Amino acids and related amines in white adipose tissue of sedentary female adult F344 rats

White adipose tissue was taken from adult female F344 rats that served as sedentary controls in an endurance treadmill training study. The controls spent short daily sessions on a stationary treadmill to match the handling of the trained animals. Tissue powder was homogenized and deproteinized, and a targeted panel of amino acids and related amines was quantified against isotope-labelled standards.

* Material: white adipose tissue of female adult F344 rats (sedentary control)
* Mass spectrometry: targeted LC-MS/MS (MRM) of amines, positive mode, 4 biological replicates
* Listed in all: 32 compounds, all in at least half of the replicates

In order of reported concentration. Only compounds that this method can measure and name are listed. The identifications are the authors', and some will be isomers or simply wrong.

* Taurine
* Glutamic acid
* Glutamine
* Glycine
* Alanine
* Phosphoethanolamine
* Serine
* Leucine
* Lysine
* Valine
* Phenylalanine
* Threonine
* Tyrosine
* Aspartic acid
* Asparagine
* Arginine
* Isoleucine
* Proline
* Methionine
* Citrulline
* Tryptophan
* Ethanolamine
* Histidine
* Cysteine
* Ornithine
* 2-Aminobutyric acid	detected in 3 of 4
* Hydroxyproline
* 2-Aminoadipic acid
* beta-Alanine	detected in 2 of 4
* 4-Aminobutyric acid
* 1-Methylhistidine	detected in 2 of 4
* Sarcosine

Taurine is the most abundant amine measured, well ahead of glutamate, glutamine and glycine. Phosphoethanolamine, a phospholipid head-group precursor, also ranks near the top.